Proteins from senescent telomerase-negative (tlc1) Saccharomyces cerevisiae binding a telomeric versus a control DNA bait

Yeast lacking TLC1, the RNA subunit of telomerase, lose telomeric DNA with every division and enter replicative senescence once telomeres become critically short. Soluble extracts from such cells near senescence were incubated with bead-bound concatemers of a telomere-like repeat or of an unrelated control sequence, and bound proteins were compared by label-free mass spectrometry. TERRA, the RNA transcribed from telomeres, and other RNAs in the lysate may bridge proteins to the DNA bait.

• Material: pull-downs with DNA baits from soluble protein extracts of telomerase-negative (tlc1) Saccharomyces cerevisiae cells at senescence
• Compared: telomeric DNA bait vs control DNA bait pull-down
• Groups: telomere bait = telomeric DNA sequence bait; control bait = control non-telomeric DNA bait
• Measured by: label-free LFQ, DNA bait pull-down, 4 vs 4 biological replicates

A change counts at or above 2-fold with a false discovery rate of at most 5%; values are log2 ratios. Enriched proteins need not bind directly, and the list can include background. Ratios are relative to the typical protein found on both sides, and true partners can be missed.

Of 1627 proteins compared, 68 were enriched.

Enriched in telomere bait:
gene name	protein id	protein	log2 fold change	consistent replicates
MSC6	Q08818	Meiotic sister-chromatid recombination protein 6, mitochondrial	+8.6	4/4
SEG1	Q04279	Eisosome protein SEG1	+7.9	4/4
RAP1	P11938	DNA-binding protein RAP1	+7.1	4/4
SGV1	P23293	Serine/threonine-protein kinase BUR1	+6.9	4/4
RAI1	P53063	Decapping nuclease RAI1	+6.0	4/4
MSL5	Q12186	Branchpoint-bridging protein	+6.0	4/4
REX4	Q08237	RNA exonuclease 4	+5.5	4/4
THO2	P53552	THO complex subunit 2	+5.5	4/4
MSC3	Q05812	Meiotic sister-chromatid recombination protein 3	+5.1	4/4
IMD2	P38697	Inosine-5'-monophosphate dehydrogenase 2	+5.0	4/4
MGM101	P32787	Mitochondrial genome maintenance protein MGM101	+4.9	4/4
IMD3	P50095	Inosine-5'-monophosphate dehydrogenase 3	+4.8	4/4
CTK1	Q03957	CTD kinase subunit alpha	+4.8	4/4
RFA2	P26754	Replication factor A protein 2	+4.6	4/4
SUB1	P54000	RNA polymerase II transcriptional coactivator SUB1	+4.5	4/4
DBP10	Q12389	ATP-dependent RNA helicase DBP10	+4.3	4/4
MRP7	P12687	Large ribosomal subunit protein bL27m	+4.1	4/4
RFA1	P22336	Replication factor A protein 1	+4.1	4/4
RCO1	Q04779	Transcriptional regulatory protein RCO1	+4.1	4/4
RSM28	Q03430	Small ribosomal subunit protein mS46	+3.9	4/4
RQT4	P36119	RQC trigger complex subunit RQT4	+3.8	4/4
YRA1	Q12159	RNA annealing protein YRA1	+3.7	4/4
BOI1	P38041	BEM1-interacting protein 1	+3.7	4/4
NOP4	P37838	Nucleolar protein 4	+3.7	4/4
SAC7	P17121	GTPase-activating protein SAC7	+3.6	4/4
MUD2	P36084	Splicing factor MUD2	+3.5	4/4
DBP2	P24783	ATP-dependent RNA helicase DBP2	+3.3	4/4
PPZ2	P33329	Serine/threonine-protein phosphatase PP-Z2	+3.1	4/4
ABF2	Q02486	ARS-binding factor 2, mitochondrial	+3.1	4/4
RAT1	Q02792	5'-3' exoribonuclease 2	+3.1	4/4
RDH54	P38086	DNA repair and recombination protein RDH54	+3.1	4/4
NPL3	Q01560	Serine/arginine (SR)-type shuttling mRNA binding protein NPL3	+2.7	4/4
BMS1	Q08965	Ribosome biogenesis protein BMS1	+2.6	4/4
RPO31	P04051	DNA-directed RNA polymerase III subunit RPC1	+2.6	4/4
SHM1	P37292	Serine hydroxymethyltransferase, mitochondrial	+2.6	4/4
YLR419W	Q06698	Putative ATP-dependent RNA helicase YLR419W	+2.6	4/4
ROM2	P51862	RHO1 GDP-GTP exchange protein 2	+2.5	4/4
EAF3	Q12432	Chromatin modification-related protein EAF3	+2.5	4/4
MSS116	P15424	ATP-dependent RNA helicase MSS116, mitochondrial	+2.5	4/4
HMG1	P12683	3-hydroxy-3-methylglutaryl-coenzyme A reductase 1	+2.5	4/4
PBP4	Q07362	Protein PBP4	+2.4	4/4
MRPL16	P38064	Large ribosomal subunit protein uL16m	+2.3	4/4
MRPL24	P36525	Large ribosomal subunit protein bL28m	+2.3	4/4
XRN1	P22147	5'-3' exoribonuclease 1	+2.3	4/4
DBP1	P24784	ATP-dependent RNA helicase DBP1	+2.2	4/4
MRP51	Q02950	Small ribosomal subunit protein bS1m	+2.0	4/4
RPS9A/RPS9B	O13516	Small ribosomal subunit protein uS4A	+1.9	4/4
ORC2	P32833	Origin recognition complex subunit 2	+1.9	4/4
YDR025W	YDR025W	Protein component of the small (40S) ribosomal subunit\x3b identical to Rps11Bp and has similarity to E. coli S17 and rat S11 ribosomal proteins	+1.9	4/4
NAM9	P27929	Small ribosomal subunit protein uS4m	+1.9	4/4
HCS1	P34243	DNA polymerase alpha-associated DNA helicase A	+1.9	4/4
KIN4	Q01919	Serine/threonine-protein kinase KIN4	+1.8	4/4
YBR181C	YBR181C	Protein component of the small (40S) ribosomal subunit\x3b identical to Rps6Bp and has similarity to rat S6 ribosomal protein	+1.8	4/4
YSY6	P38374	Protein YSY6	+1.8	4/4
MYO3	P36006	Myosin-3	+1.6	4/4
CUE3	P53137	RQC trigger complex subunit CUE3	+1.6	4/4
TIF4631	P39935	Eukaryotic initiation factor 4F subunit p150	+1.5	4/4
RPL10	P41805	Large ribosomal subunit protein uL16	+1.5	4/4
ARH1	P48360	Probable NADPH:adrenodoxin oxidoreductase, mitochondrial	+1.4	4/4
YHR203C	YHR203C	Protein component of the small (40S) ribosomal subunit\x3b mutation affects 20S pre-rRNA processing\x3b identical to Rps4Bp and has similarity to rat S4 r	+1.4	4/4
RPL8B	P29453	Large ribosomal subunit protein eL8B	+1.3	4/4
TMA64	Q04600	Translation machinery-associated protein 64	+1.2	4/4
PAT1	P25644	Deadenylation-dependent mRNA-decapping factor PAT1	+1.2	4/4
TIF4632	P39936	Eukaryotic initiation factor 4F subunit p130	+1.2	4/4

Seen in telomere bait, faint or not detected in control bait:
gene name	protein id	name	replicates detected
PET127	P32606	Putative mitochondrial translation system component PET127	4/4
SNP1	Q00916	U1 small nuclear ribonucleoprotein 70 kDa homolog	4/4
MRPL17	P36528	Large ribosomal subunit protein mL46	4/4
PAM16	P42949	Mitochondrial import inner membrane translocase subunit TIM16	4/4

Rap1 and the replication protein A subunits Rfa1 and Rfa2 are strongly enriched on the telomeric bait. So are many factors of transcription and mRNA processing and export, including Tho2, Yra1, Sub1, Mud2, Msl5 and the CTD kinases Ctk1 and Bur1 (Sgv1). Mitochondrial ribosomal proteins among the hits bind in the lysate and are not expected at telomeres in vivo.